# Danio rerio otub1a, Ubiquitin thioesterase

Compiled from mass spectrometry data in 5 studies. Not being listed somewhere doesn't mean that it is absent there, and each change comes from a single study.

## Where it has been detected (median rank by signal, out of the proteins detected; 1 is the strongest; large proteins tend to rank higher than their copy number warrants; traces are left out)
* embryo | rank 920 of 3800 (1 study)
* sperm | rank 2000 of 4700 (1 study)
* endothelial cells | rank 1400 of 2000 (1 study)
* larval trunk | rank 2700 of 5700 (1 study)
* atrium | rank 3300 of 5300 (1 study)